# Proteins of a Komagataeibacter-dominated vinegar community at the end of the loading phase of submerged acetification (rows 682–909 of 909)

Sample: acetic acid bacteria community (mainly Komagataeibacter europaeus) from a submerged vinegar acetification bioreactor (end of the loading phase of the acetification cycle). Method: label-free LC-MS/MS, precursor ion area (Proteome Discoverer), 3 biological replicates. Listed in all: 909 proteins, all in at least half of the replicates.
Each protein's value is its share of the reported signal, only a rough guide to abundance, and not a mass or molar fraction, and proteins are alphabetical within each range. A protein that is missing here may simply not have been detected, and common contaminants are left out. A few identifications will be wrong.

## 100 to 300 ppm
gene	name	matched species
accD	Acetyl-coenzyme A carboxylase carboxyl transferase subunit beta	Komagataeibacter europaeus
AD930_02670	Uncharacterized protein	Acetobacter malorum
AD940_07690	LysR family transcriptional regulator	Gluconobacter thailandicus
CFR71_15510	MucR family transcriptional regulator	Novacetimonas pomaceti
cusC2	Cation efflux system protein CusC	Komagataeibacter europaeus
CXP35_10940	LysR family transcriptional regulator	Komagataeibacter xylinus
eda	KHG/KDPG aldolase	Komagataeibacter europaeus
fixK1	Nitrogen fixation regulation protein FixK	Komagataeibacter europaeus
ftsH	ATP-dependent zinc metalloprotease FtsH	Komagataeibacter europaeus
Geu3261_0001_013	Hydroxydechloroatrazine ethylaminohydrolase	Komagataeibacter europaeus
Geu3261_0003_012	Nitrogen regulatory protein PII	Komagataeibacter europaeus
Geu3261_0004_024	Ribonuclease D/3'-5' exonuclease	Komagataeibacter europaeus
Geu3261_0016_002	Fimbrial assembly protein FimA	Komagataeibacter europaeus
Geu3261_0029_016	Peptidyl-prolyl cis-trans isomerase	Komagataeibacter europaeus
Geu3261_0052_108	Aromatic-L-amino-acid decarboxylase	Komagataeibacter europaeus
Geu3261_0056_013	Molybdopterin biosynthesis protein MoeB	Komagataeibacter europaeus
Geu3261_0072_014	Phosphohydrolase	Komagataeibacter europaeus
Geu3261_0088_003	ABC transporter	Komagataeibacter europaeus
Geu3261_0092_003	Hemolysin/magnesium/cobalt transporter CorC/HlyC	Komagataeibacter europaeus
Geu3261_0111_022	Single-stranded-DNA-specific exonuclease RecJ	Komagataeibacter europaeus
Geu3261_0156_010	Amidohydrolase/allantoate amidohydrolase	Komagataeibacter europaeus
Geu3261_0157_012	Radical S-adenosylmethionine protein	Komagataeibacter europaeus
Geu3261_0195_017	Oxidoreductase/short-chain dehydrogenase/reductase SDR	Komagataeibacter europaeus
Geu3261_0241_007	Amine oxidase/FAD-dependent phytoene desaturase	Komagataeibacter europaeus
Geu3261_0441_002	Phage transcriptional regulator and peptidase	Komagataeibacter europaeus
gloB	Hydroxyacylglutathione hydrolase	Komagataeibacter europaeus
GLX_09470	Aminotransferase	Komagataeibacter medellinensis
GLX_19050	ADP-ribose pyrophosphatase/NUDIX hydrolase	Komagataeibacter medellinensis
groL	60 kDa chaperonin	Acetobacter ascendens
H845_3343	Putative intracellular protease/amidase	Komagataeibacter xylinus
KOEU_01380	Tannase and feruloyl esterase	Komagataeibacter europaeus
KOEU_22050	Uncharacterized protein	Komagataeibacter europaeus
lysA	Diaminopimelate decarboxylase	Komagataeibacter europaeus
narB	Nitrate reductase	Komagataeibacter europaeus
pgk	Phosphoglycerate kinase	Komagataeibacter europaeus
prfA	Peptide chain release factor 1	Komagataeibacter europaeus
proS	Proline--tRNA ligase	Komagataeibacter europaeus
ribD	Riboflavin biosynthesis protein RibD	Komagataeibacter europaeus
rnd2	Ribonuclease D	Komagataeibacter europaeus
rnr	Ribonuclease R	Komagataeibacter europaeus
ros3	Transcriptional regulatory protein ros	Komagataeibacter europaeus
rpsE	30S ribosomal protein S5	Commensalibacter papalotli
sucC	Succinate--CoA ligase	Komagataeibacter europaeus

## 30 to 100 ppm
gene	protein name	matched species
Abac_003_092	Two component transcriptional regulator ChvI	Acetobacter aceti
accA	Acetyl-coenzyme A carboxylase carboxyl transferase subunit alpha	Komagataeibacter europaeus
acsC2	Cellulose synthase operon protein C	Komagataeibacter europaeus
AD940_03025	Isochorismatase	Gluconobacter thailandicus
ahpD	Alkyl hydroperoxide reductase AhpD	Komagataeibacter europaeus
aldA	Lactaldehyde dehydrogenase	Komagataeibacter europaeus
APA01_11840	Transcriptional regulator cold shock protein	Acetobacter pasteurianus
aroQ	3-dehydroquinate dehydratase	Komagataeibacter xylinus
asd	Aspartate-semialdehyde dehydrogenase	Commensalibacter melissae
bamA	Outer membrane protein assembly factor BamA	Komagataeibacter diospyri
CFR75_14540	DUF2384 domain-containing protein	Komagataeibacter xylinus
CFR76_06305	Outer membrane protein OmpH	Komagataeibacter swingsii
CFR76_07730	Circularly permuted ATP-grasp type 2 domain-containing protein	Komagataeibacter swingsii
cirA3	Colicin I receptor	Komagataeibacter europaeus
clpB	Chaperone protein ClpB	Pseudoroseomonas cervicalis
cmk	Cytidylate kinase	Komagataeibacter europaeus
cobC2	Alpha-ribazole phosphatase	Komagataeibacter europaeus
cysQ	3'(2'),5'-bisphosphate nucleotidase CysQ	Komagataeibacter europaeus
dapE	Succinyl-diaminopimelate desuccinylase	Komagataeibacter europaeus
dapF	Diaminopimelate epimerase	Komagataeibacter europaeus
ddlB	D-alanine--D-alanine ligase	Komagataeibacter europaeus
der	GTPase Der	Komagataeibacter oboediens
dnaA	Chromosomal replication initiator protein DnaA	Komagataeibacter europaeus
dnaC1	Replicative DNA helicase	Komagataeibacter europaeus
dnaK	Chaperone protein DnaK	Teichococcus deserti
entA1	2,3-dihydro-2,3-dihydroxybenzoate dehydrogenase	Komagataeibacter europaeus
epmA	Elongation factor P--(R)-beta-lysine ligase	Komagataeibacter europaeus
FLP30_07850	MSMEG_0568 family radical SAM protein	Acetobacter vaccinii
frp	NADH:flavin oxidoreductase	Gluconobacter sphaericus
ftsA	Cell division protein FtsA	Komagataeibacter intermedius
ftsY	Signal recognition particle receptor FtsY	Komagataeibacter europaeus
fumC	Fumarate hydratase class II	Gluconacetobacter sp. SXCC-1
gcvT3	Aminomethyltransferase	Komagataeibacter europaeus
Gdia_1292	Hopanoid biosynthesis associated radical SAM protein HpnJ	Gluconacetobacter diazotrophicus
Geu3261_0001_022	N-acetylglucosamine-6-phosphate deacetylase	Komagataeibacter europaeus
Geu3261_0014_025	Outer membrane protein OmpA	Komagataeibacter europaeus
Geu3261_0015_025	AP endonuclease family 2	Komagataeibacter europaeus
Geu3261_0015_031	ABC transporter amino acid permease	Komagataeibacter europaeus
Geu3261_0015_032	TonB-dependent receptor	Komagataeibacter europaeus
Geu3261_0020_054	NRDE family protein	Komagataeibacter europaeus
Geu3261_0021_039	Iron-binding nuclear protein Pirin	Komagataeibacter europaeus
Geu3261_0027_014	Mannose-1-phosphate guanylyltransferase/mannose-6-phosphate isomerase	Komagataeibacter europaeus
Geu3261_0031_002	Uncharacterized protein	Komagataeibacter europaeus
Geu3261_0031_015	Glutathione S-transferase	Komagataeibacter europaeus
Geu3261_0035_048	Outer membrane protein OmpW	Komagataeibacter europaeus
Geu3261_0037_003	EVE domain-containing protein	Komagataeibacter europaeus
Geu3261_0037_020	Multidrug resistance efflux pump	Komagataeibacter europaeus
Geu3261_0037_098	Uncharacterized protein	Komagataeibacter europaeus
Geu3261_0043_006	Cobalamin (Vitamin B12) binding protein	Komagataeibacter europaeus
Geu3261_0053_053	AtsE protein	Komagataeibacter europaeus
Geu3261_0060_018	Dihydrolipoamide dehydrogenase/glutathione reductase	Komagataeibacter europaeus
Geu3261_0060_020	RNA helicase	Komagataeibacter europaeus
Geu3261_0062_005	Deoxyribonuclease TatD	Komagataeibacter europaeus
Geu3261_0062_017	Molybdopterin converting factor large subunit MoeE	Komagataeibacter europaeus
Geu3261_0062_018	Ribonucleoside-diphosphate reductase	Komagataeibacter europaeus
Geu3261_0068_021	ABC transporter nitrate/sulfonate/bicarbonate permease	Komagataeibacter europaeus
Geu3261_0068_035	Thiamine biosynthesis oxidoreductase ThiO	Komagataeibacter europaeus
Geu3261_0068_038	Thiamine phosphate pyrophosphorylase	Komagataeibacter europaeus
Geu3261_0087_011	AAA_27 domain-containing protein	Komagataeibacter europaeus
Geu3261_0092_011	Transcriptional regulator CarD	Komagataeibacter europaeus
Geu3261_0111_034	Diguanylate cyclase/phosphodiesterase	Komagataeibacter europaeus
Geu3261_0125_006	Molybdopterin molybdenumtransferase	Komagataeibacter europaeus
Geu3261_0137_009	Kinase inhibitor protein	Komagataeibacter europaeus
Geu3261_0156_009	Gamma-glutamyltranspeptidase	Komagataeibacter europaeus
Geu3261_0156_038	Two component transcriptional regulator	Komagataeibacter europaeus
Geu3261_0156_044	ABC transporter cysteine exporter CydCD	Komagataeibacter europaeus
Geu3261_0156_045	OmpA-like domain-containing protein	Komagataeibacter europaeus
Geu3261_0157_006	L-asparaginase II	Komagataeibacter europaeus
Geu3261_0169_018	Heat shock protein DnaJ	Komagataeibacter europaeus
Geu3261_0200_001	Succinate dehydrogenase iron-sulfur subunit	Komagataeibacter europaeus
Geu3261_0216_001	ATP synthase F1 mitochondrial assembly chaperone ATP12	Komagataeibacter europaeus
Geu3261_0263_006	Inositol monophosphatase	Komagataeibacter europaeus
Geu3261_0264_009	Formiminoglutamate deiminase	Komagataeibacter europaeus
Geu3261_0273_002	Exopolyphosphatase	Komagataeibacter europaeus
Geu3261_0370_004	L-ornithine N(alpha)-acyltransferase	Komagataeibacter europaeus
Geu3261_0370_011	Nitrogen fixing thioredoxin-like protein NifU	Komagataeibacter europaeus
Geu3261_0407_003	YfdX protein	Komagataeibacter europaeus
Geu3261_0421_004	Multidrug resistance efflux pump acriflavin resistance protein	Komagataeibacter europaeus
Geu3261_0479_009	Hydroxylase/monooxygenase, ubiquinone biosynthesis hydroxylase	Komagataeibacter europaeus
Geu3261_0479_013	Proline iminopeptidase	Komagataeibacter europaeus
ggt2	Gamma-glutamyltranspeptidase	Komagataeibacter europaeus
GLUCORHAEAF1_09065	Nicotinate phosphoribosyltransferase	Komagataeibacter rhaeticus
GLUCORHAEAF1_11605	Phage repressor protein	Komagataeibacter rhaeticus
GLX_07850	Aldehyde dehydrogenase	Komagataeibacter medellinensis
GLX_27210	Oxidoreductase	Komagataeibacter medellinensis
glyS	Glycine--tRNA ligase beta subunit	Komagataeibacter europaeus
GXY_10665	DEAD/DEAH box helicase domain protein	Novacetimonas hansenii
H845_251	RNA methyltransferase, TrmH family, group 3	Komagataeibacter xylinus
H845_262	Aldose 1-epimerase	Komagataeibacter xylinus
hisF	Imidazole glycerol phosphate synthase subunit HisF	Komagataeibacter europaeus
hisG	ATP phosphoribosyltransferase	Komagataeibacter xylinus
hprA1	Glycerate dehydrogenase	Komagataeibacter europaeus
hrcA	Heat-inducible transcription repressor HrcA	Komagataeibacter europaeus
hyuC1	Hydantoin utilization protein C	Komagataeibacter europaeus
ispE	4-diphosphocytidyl-2-C-methyl-D-erythritol kinase	Komagataeibacter europaeus
KOEU_03940	Chromosome partition protein Smc	Komagataeibacter europaeus
KOEU_10360	NUDIX domain protein	Komagataeibacter europaeus
KOEU_12330	Lipoprotein	Komagataeibacter europaeus
KOEU_15430	ABC_trans_aux domain-containing protein	Komagataeibacter europaeus
KOEU_19560	Uncharacterized protein	Komagataeibacter europaeus
KOEU_20200	DUF3576 domain-containing protein	Komagataeibacter europaeus
KOEU_22770	Uncharacterized protein	Komagataeibacter europaeus
KOEU_27410	Uracil DNA glycosylase superfamily protein	Komagataeibacter europaeus
KOEU_33020	Cell division protein FtsZ	Komagataeibacter europaeus
KOEU_34540	Lipoprotein	Komagataeibacter europaeus
lpxC	UDP-3-O-acyl-N-acetylglucosamine deacetylase	Komagataeibacter europaeus
miaB	tRNA-2-methylthio-N(6)-dimethylallyladenosine synthase	Komagataeibacter europaeus
mltA	Membrane-bound lytic murein transglycosylase A	Komagataeibacter europaeus
mnmA	tRNA-specific 2-thiouridylase MnmA	Komagataeibacter diospyri
mnmG	tRNA uridine 5-carboxymethylaminomethyl modification enzyme MnmG	Komagataeibacter europaeus
moaC	Cyclic pyranopterin monophosphate synthase	Komagataeibacter europaeus
MSKU9_1737	Uncharacterized protein	Komagataeibacter diospyri
MSKU9_1741	Two component response regulator	Komagataeibacter diospyri
murB	UDP-N-acetylenolpyruvoylglucosamine reductase	Komagataeibacter diospyri
murE	UDP-N-acetylmuramoyl-L-alanyl-D-glutamate--2,6-diaminopimelate ligase	Komagataeibacter europaeus
mutS	DNA mismatch repair protein MutS	Komagataeibacter europaeus
nadA	Quinolinate synthase A	Komagataeibacter europaeus
NJLHNGOC_14505	UDP-glucose 6-dehydrogenase	Novacetimonas cocois
nusB	Transcription antitermination protein NusB	Komagataeibacter europaeus
nusG	Transcription termination/antitermination protein NusG	Acetobacter pomorum
ompR1	Transcriptional regulatory protein OmpR	Komagataeibacter europaeus
ompR2	Transcriptional regulatory protein OmpR	Komagataeibacter europaeus
ompR3	Transcriptional regulatory protein OmpR	Komagataeibacter europaeus
oprM1	Outer membrane protein OprM	Komagataeibacter europaeus
pal	Peptidoglycan-associated protein	Komagataeibacter nataicola
parA	Chromosome partitioning protein ParA	Komagataeibacter europaeus
pdxA	4-hydroxythreonine-4-phosphate dehydrogenase	Komagataeibacter xylinus
phoC1	Acid phosphatase	Komagataeibacter europaeus
pncC	Nicotinamide-nucleotide amidohydrolase PncC	Komagataeibacter europaeus
pqqE	PqqA peptide cyclase	Komagataeibacter europaeus
prfB	Peptide chain release factor 2	Komagataeibacter swingsii
prfC	Peptide chain release factor 3	Komagataeibacter europaeus
psd	Phosphatidylserine decarboxylase proenzyme	Komagataeibacter europaeus
purE	N5-carboxyaminoimidazole ribonucleotide mutase	Komagataeibacter europaeus
purK	N5-carboxyaminoimidazole ribonucleotide synthase	Komagataeibacter europaeus
qorA1	Quinone oxidoreductase 1	Komagataeibacter europaeus
rimM	Ribosome maturation factor RimM	Komagataeibacter europaeus
rmd	GDP-6-deoxy-D-mannose reductase	Komagataeibacter europaeus
rnc	Ribonuclease 3	Komagataeibacter europaeus
rplI	50S ribosomal protein L9	Acetobacter sp. BCRC 14118
rplK1	50S ribosomal protein L11	Komagataeibacter europaeus
rplR	50S ribosomal protein L18	Acidomonas methanolica
rplX	50S ribosomal protein L24	Komagataeibacter europaeus
rpmB	50S ribosomal protein L28	Komagataeibacter europaeus
rpmG	50S ribosomal protein L33	Acidomonas methanolica
rpmI	50S ribosomal protein L35	Gluconacetobacter sp. SXCC-1
rpsB	30S ribosomal protein S2	Teichococcus wenyumeiae
rpsC	30S ribosomal protein S3	Rhodopila globiformis
SAMN02745194_00225	Methionine synthase	Muricoccus roseus
serB	Phosphoserine phosphatase	Komagataeibacter europaeus
slt5	Soluble lytic murein transglycosylase	Komagataeibacter europaeus
SXCC_02824	Uncharacterized protein	Gluconacetobacter sp. SXCC-1
tkt	Transketolase	Komagataeibacter xylinus
tkt3	Transketolase	Komagataeibacter europaeus
topA	DNA topoisomerase 1	Komagataeibacter europaeus
trpC	Indole-3-glycerol phosphate synthase	Gluconobacter frateurii
trpD	Anthranilate phosphoribosyltransferase	Komagataeibacter europaeus
trpF	N-(5'-phosphoribosyl)anthranilate isomerase	Komagataeibacter xylinus
tuaD1	UDP-glucose 6-dehydrogenase	Komagataeibacter europaeus
uvrB	UvrABC system protein B	Komagataeibacter europaeus
valS	Valine--tRNA ligase	Komagataeibacter europaeus
yagT1	Putative xanthine dehydrogenase YagT iron-sulfur-binding subunit	Komagataeibacter europaeus
ybgC	Acyl-CoA thioesterase YbgC	Komagataeibacter europaeus
yqjI1	Transcriptional regulator YqjI	Komagataeibacter europaeus

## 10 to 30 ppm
gene	name	organism
Abci_016_092	Threonine synthase	Acetobacter cibinongensis
AOE01nite_05430	Abhydrolase_3 domain-containing protein	Acetobacter oeni
bglB1	Thermostable beta-glucosidase B	Komagataeibacter europaeus
CFR76_07745	TetR family transcriptional regulator	Komagataeibacter swingsii
dnaE1	DNA polymerase III subunit alpha	Komagataeibacter europaeus
dnaX	DNA polymerase III subunit gamma/tau	Gluconacetobacter sp. SXCC-1
exo	Beta-hexosaminidase	Komagataeibacter europaeus
Geu3261_0043_056	Thiamin pyrophosphokinase	Komagataeibacter europaeus
Geu3261_0060_024	Segregation and condensation protein B	Komagataeibacter europaeus
Geu3261_0156_027	Cytoplasmic protein	Komagataeibacter europaeus
Geu3261_0222_018	Acyl-CoA dehydrogenase	Komagataeibacter europaeus
GLUCOINTEAF2_0203577	50S ribosomal protein L21	Komagataeibacter intermedius
gyrB2	DNA topoisomerase 4 subunit B	Komagataeibacter europaeus
H845_775	Putative dehydrogenase	Komagataeibacter xylinus
KOEU_08060	DUF448 domain-containing protein	Komagataeibacter europaeus
rlmE	Ribosomal RNA large subunit methyltransferase E	Komagataeibacter xylinus
tuf	Elongation factor Tu	Acetobacter ascendens
tufA	Elongation factor Tu	Komagataeibacter europaeus
yfiH	Polyphenol oxidase	Komagataeibacter europaeus

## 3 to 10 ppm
gene	protein
KOEU_10600	Neutral/alkaline non-lysosomal ceramidase
tsaM11	Toluene-4-sulfonate monooxygenase system iron-sulfur subunit TsaM1